## Eukaryotic translation initiation factor 4H (EIF4H) in Homo sapiens [Q15056] (entries 1 to 294 of 1177)

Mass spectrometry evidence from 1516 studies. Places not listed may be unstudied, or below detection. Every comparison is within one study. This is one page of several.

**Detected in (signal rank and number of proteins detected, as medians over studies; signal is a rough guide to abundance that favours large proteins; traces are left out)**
- epithelial cells | #57 of 2900 (1 study)
- HEK293A cells | #110 of 4400 (1 study)
- LP-1 cells | #180 of 8100 (1 study)
- PANC-1 and stellate cell co-culture | #96 of 2200 (1 study)
- MDA-MB-436 cells | #92 of 1600 (1 study)
- H1299 cells | #210 of 7300 (3 studies, 180 to 420)
- SKOV3-IP1 cells | #200 of 6300 (1 study)
- OMM2.5 cells | #150 of 3400 (1 study)
- LNCaP AI cells | #220 of 6700 (1 study)
- NT2 cells | #210 of 6100 (2 studies, 190 to 230)
- chorionic villus | #70 of 680 (1 study)
- oral squamous cell carcinoma | #190 of 4600 (1 study)
- H1975 cells | #160 of 3000 (1 study)
- OPM-2 cells | #270 of 8100 (1 study)
- A1847 cells | #200 of 4400 (1 study)
- DAOY cells | #230 of 5900 (2 studies, 220 to 240)
- H1688 cells | #140 of 2200 (1 study)
- HEK293 Flp-In cells | #280 of 8400 (1 study)
- SW1990 cells | #260 of 7000 (1 study)
- SEM cells | #280 of 8100 (1 study)
- motor cortex | #170 of 3000 (1 study)
- HGEK-16 gingival keratinocytes (Homo sapiens with Aggregatibacter aphrophilus) | #180 of 3300 (1 study)
- hematopoietic stem cells | #190 of 3500 (1 study)
- Merkel cell carcinoma xenograft tumor (Homo sapiens with Mus musculus) | #330 of 11000 (1 study)
- imBMEP-A cells | #190 of 3500 (1 study)
- neural stem cells | #300 of 8400 (2 studies, 210 to 390)
- LX-2 cells | #280 of 7300 (2 studies, 230 to 330)
- Flp-In T-REx 293 cells | #300 of 8300 (1 study)
- QBI-293 cells | #280 of 7000 (1 study)
- exocrine pancreas | #260 of 5800 (2 studies, 250 to 260)
- adipose-derived stem cells | #190 of 3100 (1 study)
- HMEC-1 cells | #210 of 3300 (1 study)
- esophagus | #210 of 3400 (5 studies, 110 to 2100)
- SQ20B cells | #210 of 3200 (1 study)
- AC16 cells | #300 of 6500 (2 studies, 250 to 350)
- trophectoderm-like cells | #350 of 8600 (1 study)
- Flp-In 293 cells | #330 of 7700 (1 study)
- LUHMES cells | #260 of 4700 (2 studies, 170 to 350)
- iPSC-derived cardiomyocyte differentiation culture | #250 of 4400 (1 study)
- U1 cells (Homo sapiens with Human immunodeficiency virus 1) | #310 of 6400 (1 study)
- hCMEC/D3 cells | #280 of 5500 (2 studies, 230 to 340)
- cholangiocytes | #330 of 7500 (1 study)
- colon cancer cells | #300 of 6100 (1 study)
- HGEK-16 gingival keratinocytes (Homo sapiens with Aggregatibacter actinomycetemcomitans) | #220 of 3300 (1 study)
- RS4;11 cells | #300 of 5800 (1 study)
- HGEK-16 gingival keratinocytes (Homo sapiens with Aggregatibacter aphrophilus with Aggregatibacter actinomycetemcomitans) | #230 of 3300 (1 study)
- bone marrow mesenchymal progenitor cells | #230 of 3500 (1 study)
- ChiPS4 cells | #250 of 3900 (1 study)
- spleen | #230 of 3200 (1 study)
- SiHa cells (Homo sapiens with Human papillomavirus type 16) | #260 of 3900 (1 study)
- prostate cancer cells | #340 of 7100 (3 studies, 310 to 2400)
- H460 cells | #280 of 4800 (2 studies, 250 to 320)
- H441 cells | #360 of 7600 (3 studies, 300 to 1900)
- mobilized peripheral blood CD34+ cells | #380 of 8300 (1 study)
- A375R cells | #320 of 5600 (1 study)
- EA.hy926 cells | #380 of 7900 (2 studies, 370 to 390)
- OE33 cells | #290 of 4600 (2 studies, 180 to 410)
- pancreatic islets | #280 of 4100 (4 studies, 46 to 330)
- NCI-H23 cells | #320 of 5400 (2 studies, 190 to 450)
- HGEK-16 gingival keratinocytes | #240 of 3100 (1 study)
- HD-MB03 cells | #290 of 4300 (2 studies, 280 to 300)
- BeWo b30 cells | #280 of 4000 (1 study)
- umbilical vein endothelial cells | #280 of 4100 (6 studies, 260 to 390)
- aortic smooth muscle cells | #320 of 5300 (1 study)
- JSQ-3 cells | #250 of 3300 (1 study)
- HCT-15 cells | #340 of 5900 (2 studies, 66 to 610)
- LS174T cells | #310 of 4700 (2 studies, 210 to 410)
- SK-BR-3 cells | #340 of 5600 (3 studies, 110 to 2400)
- SK-MEL-2 cells | #370 of 6600 (1 study)
- H9 embryonic stem cells | #310 of 4600 (1 study)
- hTERT RPE-1 cells | #380 of 7100 (3 studies, 240 to 3500)
- Panc-1 cells | #340 of 5600 (8 studies, middle half 230 to 440)
- SNU-387 cells | #360 of 6300 (2 studies, 280 to 450)
- Ramos cells | #310 of 4500 (5 studies, 190 to 650)
- HMy2.C1R cells | #410 of 7700 (1 study)
- K562 cells | #360 of 5900 (24 studies, middle half 270 to 470)
- SCC61 cells | #270 of 3300 (1 study)
- T47D cells | #310 of 4300 (8 studies, middle half 200 to 620)
- WM239A cells | #400 of 7200 (1 study)
- HEK293T cells (Homo sapiens with Severe acute respiratory syndrome coronavirus 2) | #340 of 5200 (1 study)
- SK-MEL-239 cells | #330 of 4700 (1 study)
- SK-OV-3 cells | #280 of 3400 (6 studies, 120 to 420)
- BT-474 cells | #370 of 5800 (4 studies, 230 to 2700)
- pluripotent stem cells | #370 of 5600 (1 study)
- bone marrow stromal stem cells | #300 of 3700 (1 study)
- mature monocyte-derived dendritic cells | #300 of 3800 (1 study)
- lentoid bodies | #460 of 8700 (1 study)
- MIA PaCa-2 cells | #350 of 5000 (12 studies, middle half 290 to 450)
- 143B cells | #340 of 4500 (1 study)
- MM6 cells | #380 of 5900 (1 study)
- HEL cells | #370 of 5500 (1 study)
- SW480 cells | #410 of 6500 (9 studies, middle half 400 to 680)
- BJ-5ta cells | #410 of 6400 (1 study)
- MD55A3 cells | #440 of 7700 (1 study)
- medulloblastoma tumor | #460 of 8300 (1 study)
- LN-18 cells | #240 of 2300 (1 study)
- U251 cells | #380 of 5400 (3 studies)
- monocyte-derived mature dendritic cells | #320 of 3900 (1 study)
- SW48 cells | #300 of 3400 (1 study)
- OKF6/TERT1 cells | #330 of 4100 (1 study)
- A375 cells | #380 of 5500 (15 studies, middle half 280 to 440)
- OCI-AML2 cells | #380 of 5200 (2 studies, 270 to 480)
- T-REx-293 cells | #440 of 7100 (2 studies, 420 to 460)
- BE(2)-C cells | #390 of 5400 (2 studies, 300 to 480)
- N/TERT keratinocytes | #360 of 4700 (1 study)
- entorhinal cortex | #370 of 4800 (1 study)
- MNT-1 cells | #400 of 5800 (2 studies, 150 to 650)
- BLM cells | #470 of 7700 (1 study)
- HMC3 cells | #480 of 8100 (2 studies, 300 to 660)
- OVCAR-3 cells | #460 of 7300 (3 studies, 360 to 4800)
- 786-O cells | #230 of 1900 (2 studies, 110 to 350)
- NCI-H2030 cells | #400 of 5600 (2 studies, 320 to 480)
- JeKo-1 cells | #400 of 5500 (1 study)
- H4 cells | #380 of 5100 (1 study)
- melanoma | #460 of 7300 (3 studies, 380 to 970)
- BT40 cells | #370 of 4600 (1 study)
- HT-1080 cells | #370 of 4600 (4 studies, 300 to 1200)
- rectal cancer | #340 of 4000 (1 study)
- leukemic stem/progenitor cells | #480 of 7800 (1 study)
- colon goblet cells | #450 of 6800 (1 study)
- pericytes (Homo sapiens with Severe acute respiratory syndrome coronavirus 2) | #440 of 6500 (1 study)
- Ewing sarcoma cells | #470 of 7300 (1 study)
- stem cell-derived islets | #380 of 4700 (1 study)
- mature monocyte-derived dendritic cells (Homo sapiens with human herpesvirus 2) | #340 of 3800 (1 study)
- OE19 cells | #320 of 3200 (1 study)
- AMO-1 cells | #350 of 3900 (2 studies, 240 to 460)
- MDA-MB-415 cells | #360 of 4000 (1 study)
- intestinal epithelial cell monolayers | #420 of 5500 (1 study)
- monocyte-derived mature dendritic cells (Homo sapiens with Human alphaherpesvirus 2) | #350 of 3900 (1 study)
- UT-7 cells | #430 of 5900 (1 study)
- HT-29 cells | #480 of 7100 (6 studies, 380 to 780)
- SCC13 cells | #380 of 4400 (1 study)
- brain endothelial cells | #520 of 8500 (1 study)
- parietal cortex | #350 of 3700 (1 study)
- mature monocyte-derived dendritic cells (Homo sapiens with human herpesvirus 1) | #350 of 3800 (1 study)
- A431/CCKBR cells | #340 of 3500 (1 study)
- HEK293T cells | #400 of 4900 (49 studies, middle half 300 to 500)
- CaOV3 cells | #410 of 5000 (1 study)
- A2780 cells | #450 of 6100 (4 studies, 200 to 480)
- CD4+ CAR-T cells | #410 of 5100 (1 study)
- HBEC3-KT cells | #400 of 4600 (1 study)
- perirhinal cortex | #410 of 4900 (1 study)
- SH-SY5Y cells | #490 of 7100 (16 studies, middle half 380 to 600)
- pancreatic cancer cell lines | #350 of 3500 (1 study)
- iPSC-derived midbrain progenitor cells | #480 of 6700 (1 study)
- HEK293 cells | #420 of 5200 (53 studies, middle half 300 to 710)
- U-937 cells | #410 of 4900 (7 studies, 240 to 1500)
- PLB-985 cells | #450 of 5900 (1 study)
- kidney endothelial cells | #540 of 8500 (1 study)
- lung airway cells | #230 of 1500 (1 study)
- triple-negative breast cancer cells | #280 of 2300 (1 study)
- OVCAR-8 cells | #460 of 6000 (3 studies, 140 to 1400)
- lung adenocarcinoma cells | #500 of 7100 (2 studies, 410 to 600)
- HFF-1 cells | #410 of 4700 (4 studies, 200 to 630)
- hepatic progenitor cells | #350 of 3400 (1 study)
- dental pulp stem cells | #400 of 4400 (1 study)
- lung endothelial cells | #560 of 8500 (1 study)
- MFM223 and MDA-MB-231 cells | #500 of 6900 (1 study)
- KG-1 cells | #470 of 6000 (1 study)
- ACHN cells | #360 of 3400 (1 study)
- NCI-H1650 cells | #350 of 3300 (1 study)
- 293T cells (Homo sapiens with Severe acute respiratory syndrome coronavirus 2) | #530 of 7600 (1 study)
- SK-MEL-147 cells | #540 of 8000 (1 study)
- CD8+ CAR-T cells | #490 of 6400 (1 study)
- Capan-2 cells | #300 of 2400 (3 studies, 250 to 470)
- regulatory T cells | #340 of 3100 (1 study)
- monocyte-derived mature dendritic cells (Homo sapiens with Human alphaherpesvirus 1) | #380 of 3900 (1 study)
- SK-N-BE(2)-C cells | #420 of 4700 (1 study)
- SUIT-2 cells | #300 of 2300 (2 studies, 250 to 340)
- pericytes (Homo sapiens with Human immunodeficiency virus 1 with Severe acute respiratory syndrome coronavirus 2) | #500 of 6500 (1 study)
- pancreatic ductal adenocarcinoma xenograft (Homo sapiens with Mus musculus) | #330 of 2800 (1 study)
- KURAMOCHI cells | #440 of 5100 (1 study)
- RCC4 cells | #490 of 6300 (1 study)
- lymphoma cell lines | #590 of 9100 (1 study)
- NCI-H1975 cells | #460 of 5500 (2 studies, 360 to 560)
- HUVEC | #490 of 6300 (6 studies, 440 to 660)
- U-87 MG cells | #540 of 7400 (3 studies, 380 to 570)
- PL-21 cells | #480 of 5700 (1 study)
- SNU-423 cells | #510 of 6600 (1 study)
- SeAx cells | #370 of 3500 (1 study)
- synovial fibroblasts | #400 of 4100 (2 studies, 92 to 710)
- A549 cells (Homo sapiens with Influenza B virus) | #460 of 5300 (1 study)
- KM12L4a cells | #480 of 5600 (1 study)
- IGROV1 cells | #460 of 5200 (1 study)
- EGI-1 cells | #480 of 5800 (1 study)
- ES-2 cells | #440 of 4800 (1 study)
- brain organoids (Homo sapiens with Oropouche virus) | #460 of 5200 (1 study)
- MelJuSo cells | #450 of 5000 (2 studies, 220 to 690)
- HCT116 cells | #460 of 5100 (34 studies, middle half 380 to 630)
- Mono-Mac-6 cells | #500 of 6000 (1 study)
- high-grade glioma | #380 of 3500 (2 studies, 210 to 550)
- pancreatic cancer cells | #510 of 6300 (3 studies, 460 to 1800)
- SKM-1 cells | #500 of 6000 (1 study)
- SW620 cells | #460 of 5000 (6 studies, 320 to 670)
- GSC456 glioblastoma stem cells | #540 of 7000 (1 study)
- PC-3 and PC-3M cells | #330 of 2600 (1 study)
- RPE1 cells | #350 of 3000 (6 studies, 170 to 1400)
- IMR-32 cells | #370 of 3200 (1 study)
- DLD-1 cells | #400 of 3800 (9 studies, middle half 390 to 470)
- liver metastasis | #550 of 7000 (1 study)
- microglia | #560 of 7200 (1 study)
- WPMY-1 cells | #360 of 3100 (1 study)
- SET-2 cells | #510 of 5900 (1 study)
- MUTZ-3 cells | #430 of 4200 (1 study)
- jejunal enteroids | #540 of 6700 (1 study)
- ALL-SIL cells | #380 of 3300 (1 study)
- Kasumi-1 cells | #450 of 4500 (3 studies, 330 to 830)
- keratinocytes | #430 of 4100 (6 studies, 200 to 1100)
- RD cells | #590 of 7700 (2 studies, 290 to 880)
- enteroids | #530 of 6300 (1 study)
- JHOC-5 cells | #550 of 6900 (2 studies, 530 to 580)
- liver endothelial cells | #610 of 8400 (1 study)
- HPNE cells | #470 of 4900 (1 study)
- OVSAHO cells | #470 of 5000 (1 study)
- intrahepatic cholangiocarcinoma cell lines | #350 of 2700 (1 study)
- Caki-1 cells | #320 of 2200 (3 studies, 180 to 490)
- IMR-90 cells | #580 of 7500 (1 study)
- OCI-AML5 cells | #520 of 5900 (1 study)
- SIG-M5 cells | #520 of 5800 (1 study)
- SK-N-SH cells (Homo sapiens with Japanese encephalitis virus) | #380 of 3200 (1 study)
- DU145 cells | #540 of 6200 (2 studies, 460 to 620)
- KG-1a cells | #530 of 6000 (1 study)
- head and neck squamous cell carcinoma tumor | #650 of 9200 (1 study)
- blood outgrowth endothelial cells | #620 of 8300 (1 study)
- aortic endothelial cells | #540 of 6100 (2 studies, 500 to 570)
- HL-60 cells | #460 of 4600 (6 studies, 170 to 1000)
- A431 cells | #540 of 6200 (4 studies, 390 to 2300)
- CA1 region of hippocampus | #500 of 5300 (1 study)
- ovarian tumor | #590 of 7300 (3 studies, 420 to 950)
- NCH82 cells | #350 of 2600 (1 study)
- LGG275 astrocytoma cells | #500 of 5300 (1 study)
- MOLT-4 cells | #520 of 5600 (2 studies, 380 to 650)
- Jurkat cells | #520 of 5600 (19 studies, middle half 440 to 630)
- KARPAS-45 cells | #400 of 3400 (1 study)
- gastric cancer cell lines | #600 of 7500 (1 study)
- CD4+ T cells | #500 of 5200 (4 studies, 380 to 1600)
- colon organoids | #400 of 3300 (3 studies, 400 to 1100)
- ERα-CALUX cells | #480 of 4700 (1 study)
- SUP-T1 cells | #360 of 2700 (2 studies, 220 to 510)
- neural retina | #200 of 810 (1 study)
- Hep3B2.1-7 cells | #570 of 6600 (1 study)
- Huh-7 Lunet cells | #370 of 2700 (1 study)
- NB4 cells | #500 of 4900 (2 studies, 410 to 580)
- PC-3 cells | #540 of 5800 (10 studies, middle half 360 to 1100)
- VCaP cells | #570 of 6300 (2 studies, 310 to 820)
- OECM-1 cells | #580 of 6700 (1 study)
- Huh7 xenograft tumor (Homo sapiens with Mus musculus) | #480 of 4400 (1 study)
- dermal fibroblasts | #520 of 5300 (10 studies, middle half 380 to 830)
- myoblasts (Homo sapiens with Zika virus) | #410 of 3300 (1 study)
- cardiac endothelial cells | #660 of 8400 (1 study)
- teratoma | #420 of 3400 (1 study)
- RPMI-8226 cells | #570 of 6200 (2 studies, 430 to 710)
- MV4-11 cells | #580 of 6300 (6 studies, 350 to 1200)
- C1R cells | #340 of 2200 (1 study)
- MCF7 cells | #470 of 4200 (37 studies, middle half 360 to 680)
- MDA-MB-231 cells | #470 of 4100 (40 studies, middle half 300 to 630)
- SK-N-SH cells (Homo sapiens with West Nile virus) | #410 of 3200 (1 study)
- endothelial colony forming cells | #670 of 8300 (1 study)
- trophectoderm stem cells | #400 of 3000 (1 study)
- A-498 cells | #530 of 5300 (2 studies, 350 to 720)
- podocytes | #380 of 2700 (2 studies, 290 to 460)
- occipital cortex | #450 of 3800 (1 study)
- exocrine pancreas parenchyma | #360 of 2500 (1 study)
- AsPC-1 cells | #470 of 4000 (3 studies, 420 to 480)
- EBC-1 cells | #520 of 5000 (2 studies, 130 to 910)
- NT2-D1 cells | #510 of 4800 (1 study)
- peripheral blood leukocytes | #470 of 4100 (1 study)
- THP-1 cells | #490 of 4400 (19 studies, middle half 400 to 740)
- VL-17A cells | #580 of 6100 (1 study)
- RPTEC/TERT1 cells | #430 of 3300 (2 studies, 420 to 430)
- glioblastoma | #450 of 3600 (7 studies, 140 to 880)
- double-positive cells | #560 of 5800 (1 study)
- hESC-derived organoids | #630 of 7200 (1 study)
- SUM159PT cells | #560 of 5600 (6 studies, 340 to 2400)
- outer foreskin | #180 of 600 (1 study)
- dermal lymphatic endothelial cells | #510 of 4600 (1 study)
- skin organoid epidermis | #630 of 7100 (1 study)
- iPSC-derived midbrain dopaminergic neurons | #620 of 6800 (2 studies, 380 to 860)
- melanoma tumor | #390 of 2700 (1 study)
- CCRF-CEM cells | #450 of 3600 (1 study)
- Ishikawa cells | #550 of 5400 (2 studies, 470 to 630)
- SU-DIPGXIII cells | #380 of 2600 (1 study)
- neuroepithelial stem cells | #430 of 3200 (1 study)
- Mast97 cells | #700 of 8700 (1 study)
- inner foreskin | #180 of 580 (1 study)
- adrenal gland | #630 of 6900 (2 studies, 400 to 850)
- thymus | #420 of 3100 (1 study)
- medulloblastoma | #660 of 7700 (2 studies, 440 to 880)
- transplanted colon organoids | #520 of 4700 (1 study)
- OCI-AML3 cells | #500 of 4300 (3 studies, 440 to 750)
- LPS141 cells | #620 of 6600 (1 study)
- EOL-1 cells | #580 of 5900 (1 study)
- neural progenitor cells | #580 of 5700 (5 studies, 470 to 700)
- cultured cancer cells | #700 of 8300 (1 study)